## La ribonucleoprotein 4B (LARP4B) in Sus scrofa

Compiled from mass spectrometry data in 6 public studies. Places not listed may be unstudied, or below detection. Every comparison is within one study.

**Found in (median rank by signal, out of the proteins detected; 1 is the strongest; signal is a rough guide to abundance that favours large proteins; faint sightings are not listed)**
- pancreatic ductal organoids — #3500 of 8300 (1 study)
- pituitary gland — #3200 of 6400 (1 study)
- left ventricle — #3400 of 5000 (1 study)
- endometrium — #3400 of 5100 (1 study)
- left atrium — #3600 of 5200 (1 study)
- anterior pituitary cells — #4200 of 6400 (1 study)
- pancreas — #4400 of 6900 (1 study)